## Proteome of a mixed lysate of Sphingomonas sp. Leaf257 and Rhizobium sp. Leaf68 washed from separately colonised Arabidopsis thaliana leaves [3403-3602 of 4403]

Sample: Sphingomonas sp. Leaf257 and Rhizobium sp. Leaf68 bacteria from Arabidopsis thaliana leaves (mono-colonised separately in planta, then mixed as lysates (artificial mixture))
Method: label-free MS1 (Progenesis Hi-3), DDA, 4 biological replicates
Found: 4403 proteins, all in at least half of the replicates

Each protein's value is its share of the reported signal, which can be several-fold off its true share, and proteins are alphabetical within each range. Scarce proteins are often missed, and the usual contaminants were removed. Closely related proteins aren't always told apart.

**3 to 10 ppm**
1736231.3.peg.102 hypothetical protein from Rhizobium sp. Leaf68
1736231.3.peg.1026 Uncharacterized membrane-anchored protein from Rhizobium sp. Leaf68
1736231.3.peg.1072 Flagellar basal-body rod protein FlgG from Rhizobium sp. Leaf68
1736231.3.peg.1128 Aminotransferase, class I and II from Rhizobium sp. Leaf68
1736231.3.peg.1191 Mobilization protein MobA @ Conjugal transfer protein TraA from Rhizobium sp. Leaf68
1736231.3.peg.1298 Transcriptional regulator, LysR family from Rhizobium sp. Leaf68
1736231.3.peg.132 hypothetical protein from Rhizobium sp. Leaf68
1736231.3.peg.1402 Bacteriophage FIG00948527: hypothetical protein from Rhizobium sp. Leaf68
1736231.3.peg.1487 TPR domain protein from Rhizobium sp. Leaf68
1736231.3.peg.1512 K(+)/H(+) antiporter NhaP2 from Rhizobium sp. Leaf68
1736231.3.peg.1527 hypothetical protein from Rhizobium sp. Leaf68
1736231.3.peg.1613 gamma-aminobutyric acid ABC transporter, ATP-binding protein 2 from Rhizobium sp. Leaf68
1736231.3.peg.1621 Glutamine synthetase type II, eukaryotic (EC 6.3.1.2) from Rhizobium sp. Leaf68
1736231.3.peg.1646 HlyD family secretion protein from Rhizobium sp. Leaf68
1736231.3.peg.165 Ferredoxin--NADP(+) reductase (EC 1.18.1.2) @ Flavodoxin--NADP(+) reductase (EC 1.19.1.1) from Rhizobium sp. Leaf68
1736231.3.peg.1695 Protein containing transglutaminase-like domain, putative cysteine protease from Rhizobium sp. Leaf68
1736231.3.peg.1727 Xanthine dehydrogenase iron-sulfur subunit (EC 1.17.1.4) / Xanthine dehydrogenase, FAD binding subunit (EC 1.17.1.4) from Rhizobium sp. Leaf68
1736231.3.peg.1733 SbmA protein from Rhizobium sp. Leaf68
1736231.3.peg.175 Trk potassium uptake system protein TrkA from Rhizobium sp. Leaf68
1736231.3.peg.1753 Pseudoazurin from Rhizobium sp. Leaf68
1736231.3.peg.1763 Glyoxalase family protein from Rhizobium sp. Leaf68
1736231.3.peg.177 Nitrogen regulation protein NtrY (EC 2.7.3.-) from Rhizobium sp. Leaf68
1736231.3.peg.1775 putative phosphohydrolases, Icc family from Rhizobium sp. Leaf68
1736231.3.peg.1789 CCA tRNA nucleotidyltransferase (EC 2.7.7.72) from Rhizobium sp. Leaf68
1736231.3.peg.179 Nitrogen regulation protein NtrB (EC 2.7.13.3) from Rhizobium sp. Leaf68
1736231.3.peg.1803 Efflux ABC transporter, permease/ATP-binding protein Atu2241 from Rhizobium sp. Leaf68
1736231.3.peg.1856 Transcriptional regulator RL3429, LysR family from Rhizobium sp. Leaf68
1736231.3.peg.2006 FIG00450199: hypothetical protein from Rhizobium sp. Leaf68
1736231.3.peg.2070 Mn-dependent transcriptional regulator MntR from Rhizobium sp. Leaf68
1736231.3.peg.2202 hypothetical protein from Rhizobium sp. Leaf68
1736231.3.peg.2216 Cyclic pyranopterin monophosphate synthase (EC 4.6.1.17) from Rhizobium sp. Leaf68
1736231.3.peg.2285 Conservative hypothetical protein probably involved in hydantoin, pyrimidine utilization from Rhizobium sp. Leaf68
1736231.3.peg.2323 Glycerol-3-phosphate ABC transporter, ATP-binding protein UgpC (TC 3.A.1.1.3) from Rhizobium sp. Leaf68
1736231.3.peg.2324 L-asparaginase (EC 3.5.1.1) from Rhizobium sp. Leaf68
1736231.3.peg.2380 hypothetical protein from Rhizobium sp. Leaf68
1736231.3.peg.2421 diguanylate cyclase (GGDEF domain) with PAS/PAC sensor from Rhizobium sp. Leaf68
1736231.3.peg.243 hypothetical protein from Rhizobium sp. Leaf68
1736231.3.peg.2438 Uncharacterized MFS-type transporter from Rhizobium sp. Leaf68
1736231.3.peg.2442 Twin-arginine translocation protein TatC from Rhizobium sp. Leaf68
1736231.3.peg.2500 from Rhizobium sp. Leaf68
1736231.3.peg.2506 AttF component of AttEFGH ABC transport system / AttG component of AttEFGH ABC transport system from Rhizobium sp. Leaf68
1736231.3.peg.2535 Glutamate/aspartate ABC transporter, substrate-binding protein GltI (TC 3.A.1.3.4) from Rhizobium sp. Leaf68
1736231.3.peg.2551 Oxidoreductase, short-chain dehydrogenase/reductase family from Rhizobium sp. Leaf68
1736231.3.peg.2623 Chemotaxis regulator - transmits chemoreceptor signals to flagellar motor components CheY from Rhizobium sp. Leaf68
1736231.3.peg.263 hypothetical protein from Rhizobium sp. Leaf68
1736231.3.peg.2639 Oxidoreductase from Rhizobium sp. Leaf68
1736231.3.peg.2708 Choline binding ABC transport system substrate-binding protein ChoX from Rhizobium sp. Leaf68
1736231.3.peg.2743 Transcriptional regulator from Rhizobium sp. Leaf68
1736231.3.peg.275 Sulfate permease from Rhizobium sp. Leaf68
1736231.3.peg.2768 ABC transporter, substrate-binding protein (cluster 1, maltose/g3p/polyamine/iron) from Rhizobium sp. Leaf68
1736231.3.peg.2834 ABC transporter, substrate-binding protein (cluster 1, maltose/g3p/polyamine/iron) from Rhizobium sp. Leaf68
1736231.3.peg.2905 Stress response diiron-containing protein YciF from Rhizobium sp. Leaf68
1736231.3.peg.2954 Transcriptional regulator, GntR family from Rhizobium sp. Leaf68
1736231.3.peg.2997 hypothetical protein from Rhizobium sp. Leaf68
1736231.3.peg.3050 Lipopolysaccharide export system protein LptC from Rhizobium sp. Leaf68
1736231.3.peg.3087 hypothetical protein from Rhizobium sp. Leaf68
1736231.3.peg.310 Methylenetetrahydrofolate--tRNA-(uracil-5-)-methyltransferase TrmFO (EC 2.1.1.74) from Rhizobium sp. Leaf68
1736231.3.peg.3111 Molybdopterin-synthase adenylyltransferase (EC 2.7.7.80) from Rhizobium sp. Leaf68
1736231.3.peg.3130 Uncharacterized MFS-type transporter from Rhizobium sp. Leaf68
1736231.3.peg.3141 membrane c-type cytochrome cy from Rhizobium sp. Leaf68
1736231.3.peg.3148 Predicted nucleoside ABC transporter, ATP-binding component from Rhizobium sp. Leaf68
1736231.3.peg.3157 Deoxyuridine 5'-triphosphate nucleotidohydrolase (EC 3.6.1.23) from Rhizobium sp. Leaf68
1736231.3.peg.3160 Mll3428 protein from Rhizobium sp. Leaf68
1736231.3.peg.3187 hypothetical protein from Rhizobium sp. Leaf68
1736231.3.peg.3233 Alpha-D-ribose 1-methylphosphonate 5-phosphate C-P lyase (EC 4.7.1.1) from Rhizobium sp. Leaf68
1736231.3.peg.3252 Iron-responsive repressor RirA from Rhizobium sp. Leaf68
1736231.3.peg.3329 Peptidase M20D, amidohydrolase from Rhizobium sp. Leaf68
1736231.3.peg.3351 ABC transporter, ATP-binding protein (cluster 5, nickel/peptides/opines) from Rhizobium sp. Leaf68
1736231.3.peg.3428 L-idonate 5-dehydrogenase (EC 1.1.1.264) from Rhizobium sp. Leaf68
1736231.3.peg.3458 Nucleoside-diphosphate-sugar epimerases from Rhizobium sp. Leaf68
1736231.3.peg.3468 16S rRNA (cytidine(1402)-2'-O)-methyltransferase (EC 2.1.1.198) from Rhizobium sp. Leaf68
1736231.3.peg.3498 Cobalt ABC transporter, ATP-binding protein CbtL from Rhizobium sp. Leaf68
1736231.3.peg.3531 C4-dicarboxylate transport transcriptional regulatory protein dctD from Rhizobium sp. Leaf68
1736231.3.peg.3537 Glycerol-3-phosphate ABC transporter, ATP-binding protein UgpC (TC 3.A.1.1.3) from Rhizobium sp. Leaf68
1736231.3.peg.3544 Hydroxyethylthiazole kinase (EC 2.7.1.50) from Rhizobium sp. Leaf68
1736231.3.peg.3631 Molybdenum ABC transporter ATP-binding protein ModC from Rhizobium sp. Leaf68
1736231.3.peg.3660 ABC transporter, substrate-binding protein (cluster 5, nickel/peptides/opines) from Rhizobium sp. Leaf68
1736231.3.peg.3740 Integral membrane protein from Rhizobium sp. Leaf68
1736231.3.peg.3796 NAD-dependent epimerase/dehydratase from Rhizobium sp. Leaf68
1736231.3.peg.38 S-adenosylmethionine:tRNA ribosyltransferase-isomerase (EC 2.4.99.17) from Rhizobium sp. Leaf68
1736231.3.peg.3812 3-isopropylmalate dehydratase small subunit (EC 4.2.1.33) from Rhizobium sp. Leaf68
1736231.3.peg.3832 Adenosine (5')-pentaphospho-(5'')-adenosine pyrophosphohydrolase from Rhizobium sp. Leaf68
1736231.3.peg.3866 Precorrin-6A reductase (EC 1.3.1.54) from Rhizobium sp. Leaf68
1736231.3.peg.39 Queuine tRNA-ribosyltransferase (EC 2.4.2.29) from Rhizobium sp. Leaf68
1736231.3.peg.3964 Biotin sulfoxide reductase from Rhizobium sp. Leaf68
1736231.3.peg.4034 Methyl-accepting chemotaxis protein from Rhizobium sp. Leaf68
1736231.3.peg.4153 Adenylate cyclase (EC 4.6.1.1) / Guanylate cyclase (EC 4.6.1.2) from Rhizobium sp. Leaf68
1736231.3.peg.4190 Beta-1,3-glucosyltransferase from Rhizobium sp. Leaf68
1736231.3.peg.4213 Chemotaxis response regulator protein-glutamate methylesterase CheB (EC 3.1.1.61) from Rhizobium sp. Leaf68
1736231.3.peg.4269 hypothetical protein from Rhizobium sp. Leaf68
1736231.3.peg.4293 hypothetical protein from Rhizobium sp. Leaf68
1736231.3.peg.4314 HNH endonuclease family protein from Rhizobium sp. Leaf68
1736231.3.peg.4391 L-cystine ABC transporter, permease protein TcyB from Rhizobium sp. Leaf68
1736231.3.peg.4404 SAM-dependent methyltransferase 2, in cluster with Hydroxyacylglutathione hydrolase from Rhizobium sp. Leaf68
1736231.3.peg.441 Putative cytochrome P450 hydroxylase from Rhizobium sp. Leaf68
1736231.3.peg.4445 Oxidoreductase, short-chain dehydrogenase/reductase family from Rhizobium sp. Leaf68
1736231.3.peg.4446 Transcriptional regulator, AcrR family from Rhizobium sp. Leaf68
1736231.3.peg.4485 Beta-ureidopropionase (EC 3.5.1.6) from Rhizobium sp. Leaf68
1736231.3.peg.4490 Potassium-transporting ATPase B chain (EC 3.6.3.12) (TC 3.A.3.7.1) from Rhizobium sp. Leaf68
1736231.3.peg.4509 Transmembrane protein co-occuring with sulfite exporter TauE/SafE from Rhizobium sp. Leaf68
1736231.3.peg.4537 33 kDa chaperonin HslO from Rhizobium sp. Leaf68
1736231.3.peg.4548 Phosphate regulon sensor protein PhoR (SphS) (EC 2.7.13.3) from Rhizobium sp. Leaf68
1736231.3.peg.457 Heme A synthase, cytochrome oxidase biogenesis protein Cox15-CtaA from Rhizobium sp. Leaf68
1736231.3.peg.461 Bacterial sugar transferase from Rhizobium sp. Leaf68
1736231.3.peg.4613 Long-chain-fatty-acid--CoA ligase (EC 6.2.1.3) from Rhizobium sp. Leaf68
1736231.3.peg.470 hypothetical protein from Rhizobium sp. Leaf68
1736231.3.peg.504 Deoxyribodipyrimidine photolyase (EC 4.1.99.3) from Rhizobium sp. Leaf68
1736231.3.peg.559 Acyl carrier protein from Rhizobium sp. Leaf68
1736231.3.peg.57 Transcriptional regulator, LacI family from Rhizobium sp. Leaf68
1736231.3.peg.573 Replicative DNA helicase (DnaB) (EC 3.6.4.12) from Rhizobium sp. Leaf68
1736231.3.peg.579 DNA repair protein RadA from Rhizobium sp. Leaf68
1736231.3.peg.612 Metal-dependent phosphohydrolase from Rhizobium sp. Leaf68
1736231.3.peg.613 probable iron-sulfur binding protein YPO1417 from Rhizobium sp. Leaf68
1736231.3.peg.620 Ribonuclease III (EC 3.1.26.3) from Rhizobium sp. Leaf68
1736231.3.peg.666 Omega-amino acid--pyruvate aminotransferase (EC 2.6.1.18) from Rhizobium sp. Leaf68
1736231.3.peg.671 hypothetical protein from Rhizobium sp. Leaf68
1736231.3.peg.680 Aldehyde dehydrogenase (EC 1.2.1.3) from Rhizobium sp. Leaf68
1736231.3.peg.700 Putative phosphoesterase from Rhizobium sp. Leaf68
1736231.3.peg.732 L-amino acid N-acyltransferase MnaT from Rhizobium sp. Leaf68
1736231.3.peg.784 hypothetical protein from Rhizobium sp. Leaf68
1736231.3.peg.819 hypothetical protein from Rhizobium sp. Leaf68
1736231.3.peg.86 DNA topoisomerase IV subunit B (EC 5.99.1.3) from Rhizobium sp. Leaf68
1736231.3.peg.956 FIG046685: Glycosyltransferase from Rhizobium sp. Leaf68
1736231.3.peg.973 Oxidoreductase, short-chain dehydrogenase/reductase family from Rhizobium sp. Leaf68
1736309.3.peg.1060 hypothetical protein from Sphingomonas sp. Leaf257
1736309.3.peg.1083 hypothetical protein from Sphingomonas sp. Leaf257
1736309.3.peg.1153 hypothetical protein from Sphingomonas sp. Leaf257
1736309.3.peg.1279 hypothetical protein from Sphingomonas sp. Leaf257
1736309.3.peg.1298 Xylan 1,4-beta-xylosidase (EC 3.2.1.37) from Sphingomonas sp. Leaf257
1736309.3.peg.1304 beta-galactosidase (EC 3.2.1.23) from Sphingomonas sp. Leaf257
1736309.3.peg.1413 Chaperone from Sphingomonas sp. Leaf257
1736309.3.peg.1479 Carbon starvation protein A from Sphingomonas sp. Leaf257
1736309.3.peg.1640 hypothetical protein from Sphingomonas sp. Leaf257
1736309.3.peg.1694 Phage shock protein C from Sphingomonas sp. Leaf257
1736309.3.peg.1720 Cysteine desulfurase (EC 2.8.1.7) from Sphingomonas sp. Leaf257
1736309.3.peg.1741 hypothetical protein from Sphingomonas sp. Leaf257
1736309.3.peg.1789 Peptidase M1 family protein from Sphingomonas sp. Leaf257
1736309.3.peg.1843 hypothetical protein from Sphingomonas sp. Leaf257
1736309.3.peg.186 LSU ribosomal protein L27p from Sphingomonas sp. Leaf257
1736309.3.peg.1919 5,10-methylenetetrahydrofolate reductase (EC 1.5.1.20) from Sphingomonas sp. Leaf257
1736309.3.peg.1926 Pirin from Sphingomonas sp. Leaf257
1736309.3.peg.212 FIG147869: Carbon-nitrogen hydrolase from Sphingomonas sp. Leaf257
1736309.3.peg.2361 hypothetical protein from Sphingomonas sp. Leaf257
1736309.3.peg.2394 Inner membrane protein, KefB/KefC family from Sphingomonas sp. Leaf257
1736309.3.peg.2414 hypothetical protein from Sphingomonas sp. Leaf257
1736309.3.peg.2455 Two-component system sensor histidine kinase from Sphingomonas sp. Leaf257
1736309.3.peg.2590 hypothetical protein from Sphingomonas sp. Leaf257
1736309.3.peg.2614 hypothetical protein from Sphingomonas sp. Leaf257
1736309.3.peg.2648 hypothetical protein from Sphingomonas sp. Leaf257
1736309.3.peg.2720 TonB-dependent receptor from Sphingomonas sp. Leaf257
1736309.3.peg.2746 hypothetical protein from Sphingomonas sp. Leaf257
1736309.3.peg.2762 hypothetical protein from Sphingomonas sp. Leaf257
1736309.3.peg.2788 Dihydropteroate synthase (EC 2.5.1.15) from Sphingomonas sp. Leaf257
1736309.3.peg.2796 DNA recombination and repair protein RecF from Sphingomonas sp. Leaf257
1736309.3.peg.2817 Efflux ABC transporter, permease/ATP-binding protein mlr7818 from Sphingomonas sp. Leaf257
1736309.3.peg.2854 Beta-glucanase from Sphingomonas sp. Leaf257
1736309.3.peg.2948 hypothetical protein from Sphingomonas sp. Leaf257
1736309.3.peg.2989 Ferrous iron transporter FeoB from Sphingomonas sp. Leaf257
1736309.3.peg.2996 Cyclohexadienyl dehydrogenase (EC 1.3.1.12)(EC 1.3.1.43) from Sphingomonas sp. Leaf257
1736309.3.peg.3021 hypothetical protein from Sphingomonas sp. Leaf257
1736309.3.peg.3121 Glycosyltransferase from Sphingomonas sp. Leaf257
1736309.3.peg.3170 hypothetical protein from Sphingomonas sp. Leaf257
1736309.3.peg.3224 [Protein-PII] uridylyltransferase (EC 2.7.7.59) / from Sphingomonas sp. Leaf257
1736309.3.peg.3242 RND efflux system, inner membrane transporter from Sphingomonas sp. Leaf257
1736309.3.peg.3275 hypothetical protein from Sphingomonas sp. Leaf257
1736309.3.peg.3374 hypothetical protein from Sphingomonas sp. Leaf257
1736309.3.peg.3417 Proline dipeptidase from Sphingomonas sp. Leaf257
1736309.3.peg.3470 hypothetical protein from Sphingomonas sp. Leaf257
1736309.3.peg.3525 hypothetical protein from Sphingomonas sp. Leaf257
1736309.3.peg.3541 hypothetical protein from Sphingomonas sp. Leaf257
1736309.3.peg.3647 hypothetical protein from Sphingomonas sp. Leaf257
1736309.3.peg.3671 hypothetical protein from Sphingomonas sp. Leaf257
1736309.3.peg.3731 beta-galactosidase (EC 3.2.1.23) from Sphingomonas sp. Leaf257
1736309.3.peg.3737 N-acetylglucosamine-regulated TonB-dependent outer membrane receptor from Sphingomonas sp. Leaf257
1736309.3.peg.3779 hypothetical protein from Sphingomonas sp. Leaf257
1736309.3.peg.3787 hypothetical protein from Sphingomonas sp. Leaf257
1736309.3.peg.3804 Tol-Pal system-associated acyl-CoA thioesterase from Sphingomonas sp. Leaf257
1736309.3.peg.3811 hypothetical protein from Sphingomonas sp. Leaf257
1736309.3.peg.3816 hypothetical protein from Sphingomonas sp. Leaf257
1736309.3.peg.3884 ATP-dependent Clp protease adaptor protein ClpS from Sphingomonas sp. Leaf257
1736309.3.peg.3889 Histone acetyltransferase HPA2 and related acetyltransferases from Sphingomonas sp. Leaf257
1736309.3.peg.3894 Carbohydrate-selective porin OprB from Sphingomonas sp. Leaf257
1736309.3.peg.4004 TonB-dependent receptor from Sphingomonas sp. Leaf257
1736309.3.peg.4062 hypothetical protein from Sphingomonas sp. Leaf257
1736309.3.peg.4077 hypothetical protein from Sphingomonas sp. Leaf257
1736309.3.peg.4135 hypothetical protein from Sphingomonas sp. Leaf257
1736309.3.peg.4218 hypothetical protein from Sphingomonas sp. Leaf257
1736309.3.peg.4273 N-acetylglucosamine-regulated TonB-dependent outer membrane receptor from Sphingomonas sp. Leaf257
1736309.3.peg.526 Oxidoreductase, short-chain dehydrogenase/reductase family from Sphingomonas sp. Leaf257
1736309.3.peg.550 hypothetical protein from Sphingomonas sp. Leaf257
1736309.3.peg.633 Chemotaxis response regulator protein-glutamate methylesterase CheB (EC 3.1.1.61) from Sphingomonas sp. Leaf257
1736309.3.peg.644 hypothetical protein from Sphingomonas sp. Leaf257
1736309.3.peg.718 from Sphingomonas sp. Leaf257
1736309.3.peg.721 Octanoate-[acyl-carrier-protein]-protein-N-octanoyltransferase (EC 2.3.1.181) from Sphingomonas sp. Leaf257
1736309.3.peg.727 Adenine phosphoribosyltransferase (EC 2.4.2.7) from Sphingomonas sp. Leaf257
1736309.3.peg.837 Uracil-DNA glycosylase, family 5 (EC 3.2.2.27) from Sphingomonas sp. Leaf257
1736309.3.peg.858 hypothetical protein from Sphingomonas sp. Leaf257
1736309.3.peg.97 hypothetical protein from Sphingomonas sp. Leaf257
1736309.3.peg.975 TonB-dependent receptor from Sphingomonas sp. Leaf257
1736309.3.peg.987 Thymidine kinase (EC 2.7.1.21) from Sphingomonas sp. Leaf257